Bordetella pertussis LysR-family transcriptional regulator (BP0983) [Q7VZD4]

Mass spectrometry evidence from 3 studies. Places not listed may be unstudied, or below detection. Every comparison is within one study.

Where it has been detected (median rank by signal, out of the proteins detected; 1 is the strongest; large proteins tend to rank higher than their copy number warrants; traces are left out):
• cultured cells	#1100 of 1900 (2 studies, 790 to 1400)

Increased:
• hfq deletion vs wild type, both in iron-depleted medium [Bordetella pertussis Tohama I cultured in Steiner-Scholte medium]: 1.8× (n=4)
• iron-depleted vs iron-replete medium, wild type [Bordetella pertussis Tohama I cultured in Steiner-Scholte medium]: quantified only in WT iron-depleted (n=4)
• iron-depleted vs iron-replete medium, hfq mutant [Bordetella pertussis Tohama I cultured in Steiner-Scholte medium]: quantified only in hfq mutant iron-depleted (n=4)